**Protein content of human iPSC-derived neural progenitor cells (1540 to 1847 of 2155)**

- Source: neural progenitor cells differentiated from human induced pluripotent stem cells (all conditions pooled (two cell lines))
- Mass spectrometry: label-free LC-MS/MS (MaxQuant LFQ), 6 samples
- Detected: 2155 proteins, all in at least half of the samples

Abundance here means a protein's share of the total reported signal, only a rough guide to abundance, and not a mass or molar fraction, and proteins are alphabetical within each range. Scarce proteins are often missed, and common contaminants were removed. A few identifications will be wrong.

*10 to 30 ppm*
Aladin (AAAS); ATP-binding cassette sub-family F member 1 (ABCF1); Cytoplasmic aconitate hydratase (ACO1); Peroxisomal acyl-coenzyme A oxidase 1 (ACOX1); Lysosomal acid phosphatase (ACP2); Beta-centractin (ACTR1B); Protein AHNAK2 (AHNAK2); RAC-alpha serine/threonine-protein kinase (AKT1); Aldehyde dehydrogenase family 16 member A1 (ALDH16A1); Delta-1-pyrroline-5-carboxylate dehydrogenase, mitochondrial (ALDH4A1); Rabankyrin-5 (ANKFY1); AP-1 complex subunit beta-1 (AP1B1); AP-1 complex subunit gamma-1 (AP1G1); AP-1 complex subunit mu-1 (AP1M1/AP1M2); AP-3 complex subunit beta-1 (AP3B1); MICOS complex subunit MIC26 (APOO); Amyloid-beta precursor protein (APP); ADP-ribosylation factor GTPase-activating protein 2 (ARFGAP2); Rho guanine nucleotide exchange factor 2 (ARHGEF2); AT-rich interactive domain-containing protein 1A (ARID1A); ADP-ribosylation factor-like protein 2 (ARL2); Acid ceramidase (ASAH1).
Copper transport protein ATOX1 (ATOX1); ATP synthase F(0) complex subunit f, mitochondrial (ATP5MF); V-type proton ATPase subunit D (ATP6V1D); BAG family molecular chaperone regulator 2 (BAG2); BAR/IMD domain-containing adapter protein 2 (BAIAP2); Tyrosine-protein kinase BAZ1B (BAZ1B); Dehydrogenase/reductase SDR family member 6 (BDH2); BH3-interacting domain death agonist (BID); Ribosome biogenesis protein BOP1 (BOP1); Bromodomain-containing protein 3 (BRD3/BRD4); Ribosome biogenesis protein BRX1 homolog (BRIX1); Protein BRICK1 (BRK1); Multifunctional protein CAD (CAD); Calpain-5 (CAPN5); Cysteine--tRNA ligase, cytoplasmic (CARS1); Coiled-coil domain-containing protein 50 (CCDC50); CD2 antigen cytoplasmic tail-binding protein 2 (CD2BP2); Cdc42 effector protein 4 (CDC42EP4); Parafibromin (CDC73); CUGBP Elav-like family member 2 (CELF2); Charged multivesicular body protein 1a (CHMP1A); Calcineurin B homologous protein 1 (CHP1).
Clathrin interactor 1 (CLINT1); Clathrin light chain B (CLTB); Protein canopy homolog 3 (CNPY3); Collagen alpha-1(I) chain (COL1A1); Collagen alpha-1(VI) chain (COL6A1); Procollagen galactosyltransferase 1 (COLGALT1); COP9 signalosome complex subunit 5 (COPS5); Ubiquinone biosynthesis monooxygenase COQ6, mitochondrial (COQ6); Coronin-2B (CORO2B); Carboxypeptidase D (CPD); Cleavage and polyadenylation specificity factor subunit 3 (CPSF3); Protein crumbs homolog 2 (CRB2); Cartilage-associated protein (CRTAP); Tyrosine-protein kinase CSK (CSK); Cleavage stimulation factor subunit 1 (CSTF1); Catenin alpha-2 (CTNNA2); Dipeptidyl peptidase 1 (CTSC); Cullin-4A (CUL4A/CUL4B); Cullin-5 (CUL5); Cytochrome b5 (CYB5A); CYFIP-related Rac1 interactor B (CYRIB); CXXC motif containing zinc binding protein (CZIB).
Dolichyl-diphosphooligosaccharide--protein glycosyltransferase subunit DAD1 (DAD1); DDRGK domain-containing protein 1 (DDRGK1); Probable ATP-dependent RNA helicase DDX20 (DDX20); Probable ATP-dependent RNA helicase DDX27 (DDX27); Probable ATP-dependent RNA helicase DDX47 (DDX47); ATP-dependent RNA helicase DDX50 (DDX50); H/ACA ribonucleoprotein complex subunit DKC1 (DKC1); DnaJ homolog subfamily B member 11 (DNAJB11); DnaJ homolog subfamily C member 10 (DNAJC10); DnaJ homolog subfamily C member 11 (DNAJC11); DnaJ homolog subfamily C member 3 (DNAJC3); Dynamin-2 (DNM2); DNA (cytosine-5)-methyltransferase 3A (DNMT3A); Zinc finger protein ubi-d4 (DPF2); Dynein light chain Tctex-type 1 (DYNLT1); 3-beta-hydroxysteroid-Delta(8),Delta(7)-isomerase (EBP); Proteasome adapter and scaffold protein ECM29 (ECPAS); Eukaryotic translation initiation factor 2 subunit 2 (EIF2S2); Eukaryotic translation initiation factor 4E-binding protein 2 (EIF4EBP2); Zinc phosphodiesterase ELAC protein 2 (ELAC2); Ribosomal RNA small subunit methyltransferase NEP1 (EMG1); Endonuclease domain-containing 1 protein (ENDOD1).
Ephrin type-A receptor 2 (EPHA2); Epsin-1 (EPN1); Epidermal growth factor receptor substrate 15-like 1 (EPS15L1); Endoplasmic reticulum aminopeptidase 1 (ERAP1); Endoplasmic reticulum-Golgi intermediate compartment protein 1 (ERGIC1); Exosome complex component RRP4 (EXOSC2); Fatty acid-binding protein, heart (FABP3); Acyl-CoA 6-desaturase (FADS2); Oxaloacetate tautomerase FAHD1, mitochondrial (FAHD1); Protein FAM136A (FAM136A); Four and a half LIM domains protein 1 (FHL1); Pre-mRNA 3'-end-processing factor FIP1 (FIP1L1); Alpha-ketoglutarate-dependent dioxygenase FTO (FTO); 1,4-alpha-glucan-branching enzyme (GBE1); Glucose-induced degradation protein 8 homolog (GID8); Beta-galactosidase (GLB1); Glutaminase kidney isoform, mitochondrial (GLS); Glutamine synthetase (GLUL); Guanine nucleotide-binding protein subunit alpha-13 (GNA13); Guanine nucleotide-binding protein G(o) subunit alpha (GNAO1); Guanine nucleotide-binding protein G(q) subunit alpha (GNAQ); Guanine nucleotide-binding protein G(I)/G(S)/G(O) subunit gamma-12 (GNG12).
Guanine nucleotide-binding protein-like 3 (GNL3); Golgi reassembly-stacking protein 2 (GORASP2); G-protein-signaling modulator 1 (GPSM1); GRIP1-associated protein 1 (GRIPAP1); GrpE protein homolog 1, mitochondrial (GRPEL1); Glutamate-rich WD repeat-containing protein 1 (GRWD1); Glycogen synthase kinase-3 beta (GSK3B); Glutathione S-transferase A4 (GSTA4); Guanylate kinase (GUK1); Haloacid dehalogenase-like hydrolase domain-containing protein 2 (HDHD2); Heme-binding protein 1 (HEBP1); Heme-binding protein 2 (HEBP2); 3-hydroxyisobutyryl-CoA hydrolase, mitochondrial (HIBCH); Hexokinase-2 (HK2); High mobility group protein HMG-I/HMG-Y (HMGA1); Heterogeneous nuclear ribonucleoprotein L-like (HNRNPLL); Isocitrate dehydrogenase [NAD] subunit alpha, mitochondrial (IDH3A); U3 small nucleolar ribonucleoprotein protein IMP3 (IMP3); Immunity-related GTPase family Q protein (IRGQ); Isochorismatase domain-containing protein 1 (ISOC1); Isochorismatase domain-containing protein 2 (ISOC2); Ribosomal biogenesis protein LAS1L (LAS1L).
Galectin-3-binding protein (LGALS3BP); Protein lin-7 homolog C (LIN7C); VIP36-like protein (LMAN2L); Lysophosphatidylcholine acyltransferase 1 (LPCAT1); RRM domain-containing protein (M0QYT0); Mitotic spindle assembly checkpoint protein MAD2A (MAD2L1); Dual specificity mitogen-activated protein kinase kinase 2 (MAP2K2); Microtubule-associated protein 6 (MAP6); Microtubule-associated protein RP/EB family member 2 (MAPRE2); Microfibrillar-associated protein 1 (MFAP1); Protein MIX23 (MIX23); Proliferation marker protein Ki-67 (MKI67); Large ribosomal subunit protein uL15m (MRPL15); Large ribosomal subunit protein uL29m (MRPL47); Large ribosomal subunit protein mL49 (MRPL49); mRNA turnover protein 4 homolog (MRTO4); Monofunctional C1-tetrahydrofolate synthase, mitochondrial (MTHFD1L); Metaxin-2 (MTX2); Myosin-14 (MYH14); Alpha-N-acetylgalactosaminidase (NAGA); N-acetyl-D-glucosamine kinase (NAGK); NAD(P)H-hydrate epimerase (NAXE).
Condensin complex subunit 3 (NCAPG); Nuclear cap-binding protein subunit 1 (NCBP1); NADH dehydrogenase [ubiquinone] 1 alpha subcomplex subunit 10, mitochondrial (NDUFA10); NADH dehydrogenase [ubiquinone] 1 alpha subcomplex subunit 8 (NDUFA8); NADH dehydrogenase [ubiquinone] 1 alpha subcomplex subunit 9, mitochondrial (NDUFA9); NADH dehydrogenase [ubiquinone] 1 beta subcomplex subunit 9 (NDUFB9); NADH dehydrogenase [ubiquinone] iron-sulfur protein 7, mitochondrial (NDUFS7); NADH dehydrogenase [ubiquinone] flavoprotein 1, mitochondrial (NDUFV1); NADH dehydrogenase [ubiquinone] flavoprotein 2, mitochondrial (NDUFV2); Neurofilament light polypeptide (NEFL); Neogenin (NEO1); MKI67 FHA domain-interacting nucleolar phosphoprotein (NIFK); Protein NipSnap homolog 2 (NIPSNAP2); Neurolysin, mitochondrial (NLN); Nucleolar protein 16 (NOP16); Nuclear protein localization protein 4 homolog (NPLOC4); 5'-nucleotidase domain-containing protein 2 (NT5DC2); N-terminal Xaa-Pro-Lys N-methyltransferase 1 (NTMT1); Nuclear ubiquitous casein and cyclin-dependent kinase substrate 1 (NUCKS1); ADP-ribose pyrophosphatase, mitochondrial (NUDT9); FMR1-interacting protein NUFIP2 (NUFIP2); Nuclear pore complex protein Nup107 (NUP107).
Nuclear pore complex protein Nup155 (NUP155); Nuclear pore complex protein Nup160 (NUP160); Nucleoporin NUP188 (NUP188); Nucleoporin p54 (NUP54); Oxysterol-binding protein-related protein 8 (OSBPL8); PRKC apoptosis WT1 regulator protein (PAWR); Protein PBDC1 (PBDC1); Lymphokine-activated killer T-cell-originated protein kinase (PBK); Prenylcysteine oxidase 1 (PCYOX1); Retinal rod rhodopsin-sensitive cGMP 3',5'-cyclic phosphodiesterase subunit delta (PDE6D); PDZ and LIM domain protein 3 (PDLIM3); PDZ and LIM domain protein 7 (PDLIM7); Chronophin (PDXP); Glycerol-3-phosphate phosphatase (PGP); Phosphatidylinositol 5-phosphate 4-kinase type-2 beta (PIP4K2B); Plexin-B2 (PLXNB2); Protein PML (PML); Bifunctional polynucleotide phosphatase/kinase (PNKP); Liprin-alpha-3 (PPFIA3); Peptidyl-prolyl cis-trans isomerase-like 1 (PPIL1); Peptidyl-prolyl cis-trans isomerase-like 4 (PPIL4); Protein phosphatase 1 regulatory subunit 14C (PPP1R14C).
cAMP-dependent protein kinase catalytic subunit alpha (PRKACA); Protein arginine N-methyltransferase 5 (PRMT5); U4/U6 small nuclear ribonucleoprotein Prp3 (PRPF3); Proline-rich protein 36 (PRR36); Protein PRRC2A (PRRC2A); Protein PRRC2C (PRRC2C); Phosphoserine phosphatase (PSPH); Tyrosine-protein phosphatase non-receptor type 1 (PTPN1); Tyrosine-protein phosphatase non-receptor type 11 (PTPN11); Ras-related protein Rab-13 (RAB13); Ras-related protein Rab-39A (RAB39A); Ras-related protein Rab-8A (RAB8A); mRNA export factor RAE1 (RAE1); Ribonucleoprotein PTB-binding 1 (RAVER1); RNA-binding protein with multiple splicing (RBPMS); REST corepressor 1 (RCOR1); RAB11-binding protein RELCH (RELCH); Replication factor C subunit 2 (RFC2); Replication factor C subunit 4 (RFC4); Protein S100-A11 (S100A11); Scaffold attachment factor B2 (SAFB2); Ribosome maturation protein SBDS (SBDS).
Syntenin-1 (SDCBP); 45 kDa calcium-binding protein (SDF4); Protein transport protein Sec24C (SEC24C); Protein transport protein Sec61 subunit alpha isoform 1 (SEC61A1); Septin-10 (SEPTIN10); Serpin B6 (SERPINB6); Splicing factor 3A subunit 2 (SF3A2); Sideroflexin-3 (SFXN3); Sphingosine-1-phosphate lyase 1 (SGPL1); Mitochondrial glutamate carrier 1 (SLC25A22); SAFB-like transcription modulator (SLTM); Small acidic protein (SMAP); Stromal membrane-associated protein 1 (SMAP1); SNW domain-containing protein 1 (SNW1); Sorting nexin-1 (SNX1); Sorting nexin-27 (SNX27); Sorting nexin-4 (SNX4); Sorbitol dehydrogenase (SORD); Spermatogenesis-associated protein 9 (SPATA9); Spectrin beta chain, non-erythrocytic 2 (SPTBN2); Proto-oncogene tyrosine-protein kinase Src (SRC/YES1/FYN); Single-stranded DNA-binding protein 2 (SSBP2/SSBP3).
Cohesin subunit SA-2 (STAG2); Striatin-3 (STRN3); Transcription elongation factor SPT5 (SUPT5H); Surfeit locus protein 4 (SURF4); Tubulin-specific chaperone D (TBCD); THUMP domain-containing protein 1 (THUMPD1); Mitochondrial import inner membrane translocase subunit TIM50 (TIMM50); Mitochondrial import inner membrane translocase subunit Tim8 B (TIMM8B); Mitochondrial import inner membrane translocase subunit Tim9 (TIMM9); Transmembrane emp24 domain-containing protein 4 (TMED4); Transportin-3 (TNPO3); Target of Myb1 membrane trafficking protein (TOM1); Mitochondrial import receptor subunit TOM34 (TOMM34); Torsin-1A-interacting protein 1 (TOR1AIP1); Tripeptidyl-peptidase 2 (TPP2); Translin-associated protein X (TSNAX); Tubulin--tyrosine ligase-like protein 12 (TTLL12); Titin (TTN); Protein tweety homolog 1 (TTYH1); U2 snRNP-associated SURP motif-containing protein (U2SURP); UDP-N-acetylhexosamine pyrophosphorylase (UAP1); Ubiquitin-like modifier-activating enzyme 6 (UBA6).
Ubiquitin recognition factor in ER-associated degradation protein 1 (UFD1); Protein unc-45 homolog A (UNC45A); Uroporphyrinogen decarboxylase (UROD); Ubiquitin carboxyl-terminal hydrolase 11 (USP11); Ubiquitin carboxyl-terminal hydrolase 39 (USP39); Vacuolar protein sorting-associated protein 26A (VPS26A); Vacuolar protein sorting-associated protein 37B (VPS37B); Vacuolar protein sorting-associated protein 4B (VPS4B); Serine/threonine-protein kinase VRK1 (VRK1); Actin-binding protein WASF1 (WASF1); Actin-binding protein WASF2 (WASF2); YTH domain-containing family protein 3 (YTHDF3/YTHDF1); Zinc finger protein 428 (ZNF428).

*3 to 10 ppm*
Apolipoprotein E (APOE); Atlastin-3 (ATL3); ATP synthase F(0) complex subunit k, mitochondrial (ATP5MK); E3 ubiquitin-protein ligase CBL (CBL); N-acylneuraminate cytidylyltransferase (CMAS); Cellular retinoic acid-binding protein 2 (CRABP2); Dual specificity protein phosphatase 3 (DUSP3); ELAV-like protein 4 (ELAVL4); Protein FAM3C (FAM3C); Formin-binding protein 1-like (FNBP1L); Glutathione S-transferase Mu 2 (GSTM2); Beta-hexosaminidase subunit alpha (HEXA); Integrin beta-5 (ITGB5); Methylcrotonoyl-CoA carboxylase beta chain, mitochondrial (MCCC2).
Large ribosomal subunit protein mL45 (MRPL45); NudC domain-containing protein 1 (NUDCD1); Nuclear pore complex protein Nup50 (NUP50); Deubiquitinase OTUD6B (OTUD6B); Pirin (PIR); Phosphatidylinositol transfer protein alpha isoform (PITPNA); DNA-directed RNA polymerases I and III subunit RPAC1 (POLR1C); Glycogen phosphorylase, liver form (PYGL); Rab GTPase-binding effector protein 1 (RABEP1); Rab-like protein 6 (RABL6); Ribosomal protein uL30-like (RPL7L1); Ras-related GTP-binding protein B (RRAGB); Inactive C-alpha-formylglycine-generating enzyme 2 (SUMF2); Tubulin gamma-2 chain (TUBG2/TUBG1).
WD repeat and HMG-box DNA-binding protein 1 (WDHD1); mRNA decay activator protein ZFP36L1 (ZFP36L1); Zinc finger protein ZPR1 (ZPR1).